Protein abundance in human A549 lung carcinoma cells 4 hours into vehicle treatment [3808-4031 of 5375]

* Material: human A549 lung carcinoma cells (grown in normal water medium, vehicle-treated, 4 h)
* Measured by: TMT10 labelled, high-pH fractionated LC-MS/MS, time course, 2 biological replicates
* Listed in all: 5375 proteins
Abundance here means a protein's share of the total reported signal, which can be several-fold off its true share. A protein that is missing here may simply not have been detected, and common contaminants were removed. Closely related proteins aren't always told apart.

* RASSF7 (Ras association domain-containing protein 7): 34 ppm
* ARL8A (ADP-ribosylation factor-like protein 8A): 34 ppm
* GPRIN1 (G protein-regulated inducer of neurite outgrowth 1): 34 ppm
* AP3S1 (AP-3 complex subunit sigma-1): 34 ppm
* ARMH3 (Armadillo-like helical domain-containing protein 3): 34 ppm
* MRPS16 (Small ribosomal subunit protein bS16m): 34 ppm
* RGPD3 (RanBP2-like and GRIP domain-containing protein 3): 34 ppm
* SEC14L4 (SEC14-like protein 4): 34 ppm
* HSPA13 (Heat shock 70 kDa protein 13): 34 ppm
* RAP1GAP (Rap1 GTPase-activating protein 1): 34 ppm
* GID8 (Glucose-induced degradation protein 8 homolog): 34 ppm
* PBRM1 (Protein polybromo-1): 34 ppm
* DDI2 (Protein DDI1 homolog 2): 34 ppm
* NDUFB3 (NADH dehydrogenase [ubiquinone] 1 beta subcomplex subunit 3): 34 ppm
* GATD1 (Glutamine amidotransferase-like class 1 domain-containing protein 1): 34 ppm
* MELTF (Melanotransferrin): 34 ppm
* COX7A2 (Cytochrome c oxidase subunit 7A2, mitochondrial): 34 ppm
* AP1G2 (AP-1 complex subunit gamma-like 2): 34 ppm
* OBI1 (ORC ubiquitin ligase 1): 34 ppm
* GPN3 (GPN-loop GTPase 3): 34 ppm
* TRAPPC8 (Trafficking protein particle complex subunit 8): 34 ppm
* FBXO28 (F-box only protein 28): 34 ppm
* APOOL (MICOS complex subunit MIC27): 34 ppm
* BLM (RecQ-like DNA helicase BLM): 34 ppm
* RXRA/RXRG (Retinoic acid receptor RXR-alpha): 34 ppm
* CEP85 (Centrosomal protein of 85 kDa): 34 ppm
* RALGAPB (Ral GTPase-activating protein subunit beta): 34 ppm
* ATF1/CREM (Cyclic AMP-dependent transcription factor ATF-1): 34 ppm
* SMG1 (Serine/threonine-protein kinase SMG1): 34 ppm
* UPF3B (Regulator of nonsense transcripts 3B): 34 ppm
* CTU1 (Cytoplasmic tRNA 2-thiolation protein 1): 33 ppm
* CAMK2G (Calcium/calmodulin-dependent protein kinase type II subunit gamma): 33 ppm
* SAMD4B (Protein Smaug homolog 2): 33 ppm
* LIMD1 (LIM domain-containing protein 1): 33 ppm
* BLOC1S1 (Biogenesis of lysosome-related organelles complex 1 subunit 1): 33 ppm
* EIF1AD (Probable RNA-binding protein EIF1AD): 33 ppm
* NMES1 (Normal mucosa of esophagus-specific gene 1 protein): 33 ppm
* XPR1 (Solute carrier family 53 member 1): 33 ppm
* HAUS8 (HAUS augmin-like complex subunit 8): 33 ppm
* PTP4A2 (Protein tyrosine phosphatase type IVA 2): 33 ppm
* GSTZ1 (Maleylacetoacetate isomerase): 33 ppm
* E9PBQ3: 33 ppm
* RNASEH1 (Ribonuclease H1): 33 ppm
* PDE6D (Retinal rod rhodopsin-sensitive cGMP 3',5'-cyclic phosphodiesterase subunit delta): 33 ppm
* SP3 (Transcription factor Sp3): 33 ppm
* INTS11 (Integrator complex subunit 11): 33 ppm
* RPS6KA1 (Ribosomal protein S6 kinase alpha-1): 33 ppm
* GOLPH3L (Golgi phosphoprotein 3-like): 33 ppm
* MAP4K3 (Mitogen-activated protein kinase kinase kinase kinase 3): 33 ppm
* TRUB2 (Pseudouridylate synthase TRUB2, mitochondrial): 33 ppm
* ANAPC1 (Anaphase-promoting complex subunit 1): 33 ppm
* ARMCX3 (Armadillo repeat-containing X-linked protein 3): 33 ppm
* SH3GLB1 (Endophilin-B1): 33 ppm
* CDC20 (Cell division cycle protein 20 homolog): 33 ppm
* NADSYN1 (Glutamine-dependent NAD(+) synthetase): 33 ppm
* USF2 (Upstream stimulatory factor 2): 33 ppm
* RNF181 (E3 ubiquitin-protein ligase RNF181): 33 ppm
* PIP5K1A (Phosphatidylinositol 4-phosphate 5-kinase type-1 alpha): 33 ppm
* DVL2 (Segment polarity protein dishevelled homolog DVL-2): 33 ppm
* CSNK1D (Casein kinase I isoform delta): 33 ppm
* NT5DC2 (5'-nucleotidase domain-containing protein 2): 33 ppm
* RALB (Ras-related protein Ral-B): 33 ppm
* COL7A1 (Collagen alpha-1(VII) chain): 33 ppm
* INTS1 (Integrator complex subunit 1): 33 ppm
* STK38 (Serine/threonine-protein kinase 38): 33 ppm
* SRGAP2 (SLIT-ROBO Rho GTPase-activating protein 2): 33 ppm
* CKAP2 (Cytoskeleton-associated protein 2): 33 ppm
* APOL2 (Apolipoprotein L2): 33 ppm
* MYLK (Myosin light chain kinase, smooth muscle): 32 ppm
* SLC30A1 (Proton-coupled zinc antiporter SLC30A1): 32 ppm
* MRPL20 (Large ribosomal subunit protein bL20m): 32 ppm
* REXO4 (RNA exonuclease 4): 32 ppm
* SIRT3 (NAD-dependent protein deacetylase sirtuin-3, mitochondrial): 32 ppm
* GJA1 (Gap junction alpha-1 protein): 32 ppm
* DAPK1 (Death-associated protein kinase 1): 32 ppm
* DPYSL4 (Dihydropyrimidinase-related protein 4): 32 ppm
* ATG4B (Cysteine protease ATG4B): 32 ppm
* SFXN4 (Sideroflexin-4): 32 ppm
* GEMIN8 (Gem-associated protein 8): 32 ppm
* GCNT3 (Beta-1,3-galactosyl-O-glycosyl-glycoprotein beta-1,6-N-acetylglucosaminyltransferase 3): 32 ppm
* KCMF1 (E3 ubiquitin-protein ligase KCMF1): 32 ppm
* PTDSS1 (Phosphatidylserine synthase 1): 32 ppm
* MRPS30 (Large ribosomal subunit protein mL65): 32 ppm
* SLC25A17 (Peroxisomal membrane protein PMP34): 32 ppm
* NUBP1 (Cytosolic Fe-S cluster assembly factor NUBP1): 32 ppm
* SPINT2 (Kunitz-type protease inhibitor 2): 32 ppm
* LSM8 (U6 snRNA-associated Sm-like protein LSm8): 32 ppm
* ERI3 (ERI1 exoribonuclease 3): 32 ppm
* GADD45GIP1 (Large ribosomal subunit protein mL64): 32 ppm
* DPAGT1 (UDP-N-acetylglucosamine--dolichyl-phosphate N-acetylglucosaminephosphotransferase): 32 ppm
* STK32C (Serine/threonine-protein kinase 32C): 32 ppm
* KIF20B (Kinesin-like protein KIF20B): 32 ppm
* TMEM87B (Transmembrane protein 87B): 32 ppm
* BRI3BP (BRI3-binding protein): 32 ppm
* CMTR2 (Cap-specific mRNA (nucleoside-2'-O-)-methyltransferase 2): 32 ppm
* ASAP2 (Arf-GAP with SH3 domain, ANK repeat and PH domain-containing protein 2): 32 ppm
* LRCH1 (Leucine-rich repeat and calponin homology domain-containing protein 1): 32 ppm
* PSMG4 (Proteasome assembly chaperone 4): 32 ppm
* NVL (Nuclear valosin-containing protein-like): 32 ppm
* TRIM3 (Tripartite motif-containing protein 3): 32 ppm
* PNISR (Arginine/serine-rich protein PNISR): 32 ppm
* RPL22L1 (Ribosomal protein eL22-like): 32 ppm
* FZD2 (Frizzled-2): 31 ppm
* CASKIN2 (Caskin-2): 31 ppm
* LRRC8D (Volume-regulated anion channel subunit LRRC8D): 31 ppm
* SIRT6 (NAD-dependent protein deacylase sirtuin-6): 31 ppm
* UBE2A (Ubiquitin-conjugating enzyme E2 A): 31 ppm
* HEXIM2 (Protein HEXIM2): 31 ppm
* PRKRIP1 (PRKR-interacting protein 1): 31 ppm
* CPNE2 (Copine-2): 31 ppm
* SLC25A22 (Mitochondrial glutamate carrier 1): 31 ppm
* MRTFB (Myocardin-related transcription factor B): 31 ppm
* UNC93B1 (Protein unc-93 homolog B1): 31 ppm
* TSC22D2 (TSC22 domain family protein 2): 31 ppm
* GOLT1B (Vesicle transport protein GOT1B): 31 ppm
* AFG2A (ATPase family gene 2 protein homolog A): 31 ppm
* TMEM192 (Transmembrane protein 192): 31 ppm
* GALNT10 (Polypeptide N-acetylgalactosaminyltransferase 10): 31 ppm
* CASP6 (Caspase-6): 31 ppm
* KIAA2013 (Uncharacterized protein KIAA2013): 31 ppm
* SLC44A1 (Choline transporter-like protein 1): 31 ppm
* MPHOSPH6 (M-phase phosphoprotein 6): 31 ppm
* ZNF593 (Zinc finger protein 593): 31 ppm
* EXOC6 (Exocyst complex component 6): 31 ppm
* MRPS23 (Small ribosomal subunit protein mS23): 31 ppm
* HEATR6 (HEAT repeat-containing protein 6): 31 ppm
* RSRC2 (Arginine/serine-rich coiled-coil protein 2): 31 ppm
* REEP4 (Receptor expression-enhancing protein 4): 31 ppm
* DNAJB14 (DnaJ homolog subfamily B member 14): 31 ppm
* EXOSC5 (Exosome complex component RRP46): 31 ppm
* PPP4R3B (Serine/threonine-protein phosphatase 4 regulatory subunit 3B): 31 ppm
* YAE1 (Protein YAE1 homolog): 31 ppm
* PRRC2B (Protein PRRC2B): 31 ppm
* PHLDA2 (Pleckstrin homology-like domain family A member 2): 31 ppm
* SRCAP (Helicase SRCAP): 31 ppm
* B4GALT5 (Beta-1,4-galactosyltransferase 5): 31 ppm
* UBQLN1 (Ubiquilin-1): 31 ppm
* RIOK1 (Serine/threonine-protein kinase RIO1): 31 ppm
* MLPH (Melanophilin): 31 ppm
* SVIL (Supervillin): 31 ppm
* STK38L (Serine/threonine-protein kinase 38-like): 30 ppm
* ITPA (Inosine triphosphate pyrophosphatase): 30 ppm
* SEC24B (Protein transport protein Sec24B): 30 ppm
* OPA3 (Optic atrophy 3 protein): 30 ppm
* VPS26B (Vacuolar protein sorting-associated protein 26B): 30 ppm
* CNTLN (Centlein): 30 ppm
* COPS7A (COP9 signalosome complex subunit 7a): 30 ppm
* CMC2 (COX assembly mitochondrial protein 2 homolog): 30 ppm
* MRPS21 (Small ribosomal subunit protein bS21m): 30 ppm
* ZWINT (Outer kinetochore KNL1 complex subunit ZWINT): 30 ppm
* RPE (Ribulose-phosphate 3-epimerase): 30 ppm
* HARS2 (Histidine--tRNA ligase, mitochondrial): 30 ppm
* TIMM21 (Mitochondrial import inner membrane translocase subunit Tim21): 30 ppm
* LLGL1 (Lethal(2) giant larvae protein homolog 1): 30 ppm
* RBMS1 (RNA-binding motif, single-stranded-interacting protein 1): 30 ppm
* XIAP (E3 ubiquitin-protein ligase XIAP): 30 ppm
* ACTR5 (Actin-related protein 5): 30 ppm
* COPS6 (COP9 signalosome complex subunit 6): 30 ppm
* RPUSD3 (Mitochondrial mRNA pseudouridine synthase RPUSD3): 30 ppm
* GALK2 (N-acetylgalactosamine kinase): 30 ppm
* TGFB1I1 (Transforming growth factor beta-1-induced transcript 1 protein): 30 ppm
* TRMT11 (tRNA (guanine(10)-N(2))-methyltransferase TRMT11): 30 ppm
* SNRPD1 (Small nuclear ribonucleoprotein Sm D1): 30 ppm
* FTSJ1 (tRNA (cytidine(32)/guanosine(34)-2'-O)-methyltransferase): 30 ppm
* FAM114A2 (Protein FAM114A2): 30 ppm
* NR2F2/NR2F1 (COUP transcription factor 2): 30 ppm
* DTX2 (Probable E3 ubiquitin-protein ligase DTX2): 29 ppm
* HACL1 (2-hydroxyacyl-CoA lyase 1): 29 ppm
* INPPL1 (Phosphatidylinositol 3,4,5-trisphosphate 5-phosphatase 2): 29 ppm
* IRS2 (Insulin receptor substrate 2): 29 ppm
* ERCC3 (General transcription and DNA repair factor IIH helicase/translocase subunit XPB): 29 ppm
* PARVB (Beta-parvin): 29 ppm
* SMYD2 (N-lysine methyltransferase SMYD2): 29 ppm
* PHIP (PH-interacting protein): 29 ppm
* BAG4 (BAG family molecular chaperone regulator 4): 29 ppm
* AP4E1 (AP-4 complex subunit epsilon-1): 29 ppm
* TARBP2 (RISC-loading complex subunit TARBP2): 29 ppm
* GUK1 (Guanylate kinase): 29 ppm
* CTSC (Dipeptidyl peptidase 1): 29 ppm
* MAN1B1 (Endoplasmic reticulum mannosyl-oligosaccharide 1,2-alpha-mannosidase): 29 ppm
* TIA1 (Cytotoxic granule associated RNA binding protein TIA1): 29 ppm
* VPS52 (Vacuolar protein sorting-associated protein 52 homolog): 29 ppm
* MED12 (Mediator of RNA polymerase II transcription subunit 12): 29 ppm
* ATP13A3 (Polyamine-transporting ATPase 13A3): 29 ppm
* CASC3 (Protein CASC3): 29 ppm
* MKKS (Alternative protein MKKS): 29 ppm
* PPP2R5A (Serine/threonine-protein phosphatase 2A 56 kDa regulatory subunit alpha isoform): 29 ppm
* TRAPPC12 (Trafficking protein particle complex subunit 12): 29 ppm
* FNBP1 (Formin-binding protein 1): 29 ppm
* NUBP2 (Cytosolic Fe-S cluster assembly factor NUBP2): 29 ppm
* VPS18 (Vacuolar protein sorting-associated protein 18 homolog): 29 ppm
* FBXO21 (F-box only protein 21): 29 ppm
* COPRS (Coordinator of PRMT5 and differentiation stimulator): 29 ppm
* CD99L2 (CD99 antigen-like protein 2): 29 ppm
* RETREG3 (Reticulophagy regulator 3): 29 ppm
* ALG1 (Chitobiosyldiphosphodolichol beta-mannosyltransferase): 29 ppm
* ANKRD17 (Ankyrin repeat domain-containing protein 17): 29 ppm
* ARMC1 (Armadillo repeat-containing protein 1): 29 ppm
* ANXA13 (Annexin A13): 29 ppm
* B4GALT1 (Beta-1,4-galactosyltransferase 1): 28 ppm
* HDAC6 (Protein deacetylase HDAC6): 28 ppm
* GLRX5 (Glutaredoxin-related protein 5, mitochondrial): 28 ppm
* PTGES (Prostaglandin E synthase): 28 ppm
* HEATR5A (HEAT repeat-containing protein 5A): 28 ppm
* NBEAL2 (Neurobeachin-like protein 2): 28 ppm
* LYPLAL1 (Lysophospholipase-like protein 1): 28 ppm
* RPP14 (Ribonuclease P protein subunit p14): 28 ppm
* PTER (N-acetyltaurine hydrolase): 28 ppm
* PKN1 (Serine/threonine-protein kinase N1): 28 ppm
* GULP1 (PTB domain-containing engulfment adapter protein 1): 28 ppm
* NSD2 (Histone-lysine N-methyltransferase NSD2): 28 ppm
* SETDB1 (Histone-lysine N-methyltransferase SETDB1): 28 ppm
* PLK1 (Serine/threonine-protein kinase PLK1): 28 ppm
* SLC12A7 (Solute carrier family 12 member 7): 28 ppm
* MRPL57 (Large ribosomal subunit protein mL63): 28 ppm
* DCTN6 (Dynactin subunit 6): 28 ppm
* NAA20 (N-alpha-acetyltransferase 20): 28 ppm
* LAMA5 (Laminin subunit alpha-5): 28 ppm
* APAF1 (Apoptotic protease-activating factor 1): 28 ppm
* RRAGA/RRAGB (Ras-related GTP-binding protein A): 28 ppm
* GTPBP10 (GTP-binding protein 10): 28 ppm
* EIF4ENIF1 (Eukaryotic translation initiation factor 4E transporter): 28 ppm
* EHMT1 (Histone-lysine N-methyltransferase EHMT1): 28 ppm
* DUSP12 (Dual specificity protein phosphatase 12): 28 ppm